CLC – Galectin-10, Homo sapiens

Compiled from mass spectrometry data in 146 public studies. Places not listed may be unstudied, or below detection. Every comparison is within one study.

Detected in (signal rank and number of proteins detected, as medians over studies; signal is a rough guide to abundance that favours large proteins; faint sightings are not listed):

  vertebra | no. 80 of 5700 (1 study)
  vertebral bone marrow | no. 37 of 760 (1 study)
  vertebra bone marrow | no. 100 of 5400 (1 study)
  pelvis | no. 100 of 5400 (1 study)
  vertebral bone | no. 34 of 360 (1 study)
  MUTZ-3 cells | no. 130 of 4200 (1 study)
  hematopoietic stem cells | no. 130 of 3500 (1 study)
  pelvis bone marrow | no. 190 of 5500 (1 study)
  leukocytes | no. 76 of 880 (1 study)
  blood neutrophils | no. 210 of 3800 (9 studies, middle half 76 to 790)
  rectal cancer | no. 230 of 4000 (1 study)
  skull bone marrow | no. 300 of 4300 (1 study)
  SKM-1 cells | no. 400 of 6000 (1 study)
  skull | no. 330 of 4200 (2 studies, 140 to 530)
  duodenum | no. 220 of 1500 (1 study)
  jejunal mucosa | no. 470 of 6400 (1 study)
  jejunum | no. 75 of 160 (1 study)
  sputum | no. 230 of 1600 (2 studies, 230 to 240)
  white blood cells | no. 280 of 2100 (2 studies, 140 to 410)
  distal colon | no. 270 of 1600 (1 study)
  proximal colon | no. 260 of 1600 (1 study)
  nasal secretions | no. 290 of 1400 (1 study)
  jejunal enterocytes | no. 680 of 6200 (1 study)
  ileum | no. 530 of 3500 (1 study)
  neutrophils | no. 490 of 3100 (4 studies, 200 to 870)
  terminal ileum | no. 360 of 1500 (1 study)
  ascending colon | no. 460 of 2300 (1 study)
  CD34+ bone marrow cells | no. 640 of 4100 (1 study)
  colon mucosa | no. 660 of 4200 (3 studies, 390 to 1400)
  mural thrombus | no. 420 of 1700 (1 study)
  peripheral blood AML blasts | no. 770 of 5500 (1 study)
  skeletal muscle interstitial fluid | no. 210 of 380 (1 study)
  tumor interstitial fluid | no. 510 of 2200 (1 study)
  head and neck squamous cell carcinoma tumor | no. 1000 of 9200 (1 study)
  saliva | no. 340 of 810 (6 studies, 130 to 590)
  monocyte-derived dendritic cells | no. 570 of 2100 (1 study)
  drain fluid | no. 480 of 1500 (1 study)
  colon | no. 830 of 4400 (7 studies, 200 to 1300)
  peripheral blood mononuclear cells | no. 1000 of 6100 (4 studies, 630 to 2400)
  esophageal epithelium | no. 670 of 2500 (1 study)
  peripheral blood leukemia cells | no. 1000 of 5600 (3 studies, 830 to 1800)
  surgical drain fluid | no. 560 of 1700 (1 study)
  sonicate fluid | no. 430 of 1000 (1 study)
  HL-60 cells | no. 620 of 1900 (3 studies, 260 to 1200)
  wound fluid | no. 400 of 750 (1 study)
  intervertebral disc | no. 580 of 1400 (1 study)
  esophagus | no. 1200 of 5800 (3 studies, 1100 to 3600)
  urinary bladder | no. 1100 of 4600 (1 study)
  colorectal tumor | no. 1000 of 4000 (5 studies, 210 to 1300)
  feces (microbial community with Homo sapiens) | no. 640 of 1600 (1 study)
  gastric tumor stroma | no. 660 of 1500 (1 study)
  umbilical cord blood | no. 790 of 2200 (1 study)
  appendix | no. 760 of 2000 (1 study)
  lung | no. 1300 of 5800 (5 studies, 780 to 2000)
  intervertebral disc (Homo sapiens with Mycobacterium tuberculosis) | no. 660 of 1400 (1 study)
  AML blasts | no. 1400 of 5800 (2 studies, 1200 to 1500)
  mobilized peripheral blood CD34+ cells | no. 1700 of 8300 (1 study)
  colon goblet cells | no. 1600 of 6800 (1 study)
  gastric tumor tissue immune cells | no. 880 of 1600 (1 study)
  pancreatic tumor | no. 2000 of 8200 (2 studies, 1200 to 2800)
  CD34+ hematopoietic stem/progenitor cells | no. 2000 of 7000 (1 study)
  colorectal adenoma | no. 1900 of 6300 (2 studies, 670 to 3100)
  metastatic pancreatic ductal adenocarcinoma tumor | no. 2000 of 7000 (1 study)
  blood serum | no. 900 of 1300 (1 study)
  fibroblastic foci | no. 1300 of 2700 (1 study)
  liver metastasis | no. 2200 of 7000 (1 study)
  monocytes | no. 1500 of 3000 (1 study)
  subcutaneous adipose tissue | no. 1700 of 3900 (1 study)
  bone marrow plasma cells | no. 1500 of 2800 (1 study)
  intestine | no. 1400 of 2200 (1 study)
  lung tumor | no. 2100 of 4700 (3 studies, 1500 to 2200)
  acute myeloid leukemia cells | no. 2000 of 4300 (1 study)
  colon submucosa/wall | no. 1700 of 3000 (1 study)
  bronchoalveolar lavage fluid | no. 2200 of 4600 (1 study)
  leukemic stem/progenitor cells | no. 2900 of 7800 (1 study)
  circulating osteoprogenitor cells | no. 1800 of 2900 (1 study)
  breast | no. 2900 of 7300 (1 study)
  low-density neutrophils | no. 2000 of 3200 (1 study)
  carotid atherosclerotic plaque | no. 2400 of 4400 (1 study)
  melanoma | no. 3300 of 7300 (1 study)
  liver | no. 2900 of 5600 (7 studies, 1800 to 4500)
  pancreatic neuroendocrine neoplasm | no. 3300 of 7000 (1 study)
  oral squamous cell carcinoma | no. 2900 of 4600 (1 study)
  thoracic aorta | no. 3600 of 6800 (1 study)
  hepatocytes | no. 2900 of 4500 (1 study)
  pleura | no. 3700 of 5500 (1 study)
  jejunal enteroids | no. 4300 of 6700 (1 study)
  myocardium | no. 4100 of 6000 (1 study)
  ovarian tumor | no. 5200 of 8900 (1 study)
  microglia | no. 4900 of 7200 (1 study)

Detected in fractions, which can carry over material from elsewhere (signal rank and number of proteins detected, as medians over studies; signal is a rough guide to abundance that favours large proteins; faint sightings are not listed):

  neutrophils, cytosol | no. 58 of 1500 (1 study)
  neutrophils, neutrophil extracellular traps | no. 55 of 640 (1 study)
  wound fluid, peptide fraction (<30 kDa filtrate) | no. 150 of 840 (1 study)
  circulating angiogenic cells, culture medium | no. 320 of 1100 (1 study)
  lung, soluble fraction | no. 550 of 2300 (1 study)

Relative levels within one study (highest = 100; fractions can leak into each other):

  Kupffer cells 100
  SKM-1 cells 100, PLB-985 cells 2, UT-7 cells 2
  stromal vascular fraction 100, adipocytes 38, white adipose tissue 21
  NOMO-1 cells 100

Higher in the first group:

  7 days storage vs immediate processing, citrate tube [large extracellular vesicles isolated from blood plasma of healthy adults]: 61-fold (n=3)
  subarachnoid hemorrhage vs control [cerebrospinal fluid from human patients]: 4.9-fold (n=4)
  active eosinophilic esophagitis vs controls without active disease [esophageal biopsies from people]: 54-fold (n=15)
  non-peripartum cardiomyopathy vs healthy donors [left ventricular myocardium of adult women]: 1.5-fold (n=4)
  14 days on 2D polystyrene vs day 0 [CD34-positive hematopoietic stem cells from mobilized peripheral blood of healthy donors, expanded in vitro]: 1.7-fold (n=4)
  venetoclax-azacitidine resistant subline vs parental [human HL-60 acute myeloid leukemia cells]: 59-fold (n=4)
  sodium butyrate plus IL-5 (5 days) vs undifferentiated [human HL-60 clone 15 cells]: 2.6-fold (n=4)
  aneurysm tissue without thrombus vs control aorta [infrarenal abdominal aorta tissue from human adults]: 5.1-fold (n=5)
  Crohn's disease vs healthy control [intestinal biopsies (ileum or colon) from newly diagnosed, treatment-naive patients and healthy controls]: 2.8-fold (n=67)
  classical Hodgkin lymphoma cells vs germinal centre B cells [laser-microdissected cells from FFPE lymph node tissue of a patient with composite lymphoma]: 3.1-fold (n=4, technical repeats)
  2 days after wounding vs 1 day after wounding [full-thickness skin biopsies from leg wounds of healthy older adults]: 3.1-fold (n=14)
  7 days after wounding vs 1 day after wounding [full-thickness skin biopsies from leg wounds of healthy older adults]: 3.7-fold (n=14)
  periprosthetic joint infection vs non-infectious arthroplasty failure [sonicate fluid from arthroplasty components removed at revision surgery from people]: 3.6-fold (n=24)
  elexacaftor/tezacaftor/ivacaftor therapy (3 months) vs before therapy, in cystic fibrosis [sputum of adults and adolescents]: 2.6-fold (n=33)
  reconditioning with whole blood vs decellularized [tissue-engineered human veins]: 3.6-fold (n=15)

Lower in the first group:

  quiescent (G0) vs cycling (G1) [human acute myeloid leukemia cells sorted by cell-cycle state]: 1.6-fold (n=3)
  EBV infection (14 days) vs uninfected [primary B cells isolated from human peripheral blood and cultured]: 12-fold (n=3)
  EBV infection (28 days) vs uninfected [primary B cells isolated from human peripheral blood and cultured]: 11-fold (n=3)
  triple-negative breast tumor vs matched adjacent non-tumor tissue [surgically resected breast tissue from patients with triple-negative breast cancer]: 3.8-fold (n=9)
  day 11 vs day 7 of culture [human hematopoietic stem cells cultured ex vivo]: 1.9-fold (n=4)
  apical-out suspension culture vs Matrigel culture, both in differentiation medium for 6 days [human jejunal enteroids derived from adult stem cells]: 2.3-fold (n=4)
  liver metastasis vs normal adjacent colon mucosa [liver tissue of patients with metastatic colorectal cancer vs colon tissue of patients with metastatic colorectal cancer]: 8.4-fold (n=4)

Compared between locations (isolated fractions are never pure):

  primary adipocytes vs stromal vascular fraction [Homo sapiens]: 2.6-fold lower (n=7)
  nucleus vs cytosol, resting cells [Homo sapiens CD4+ T cells]: 2.4-fold lower (n=3)
  membrane/organelle fraction vs cytosol, resting cells [Homo sapiens CD4+ T cells]: 2.6-fold lower (n=3)
  fibroblastic foci vs IPF alveoli [laser-capture microdissected formalin-fixed lung tissue from humans]: 2.8-fold higher (n=12)
  tumor cell regions vs cancer-associated fibroblast regions [Homo sapiens]: 4-fold lower (n=3)
  low-density vs normal-density neutrophils, both from G-CSF-treated donors [Homo sapiens]: 6.5-fold lower (n=6)
  skull vs vertebra [Homo sapiens]: 1.9-fold lower (n=15)
  whole adipose tissue vs stromal vascular fraction [Homo sapiens]: 4.6-fold lower (n=7)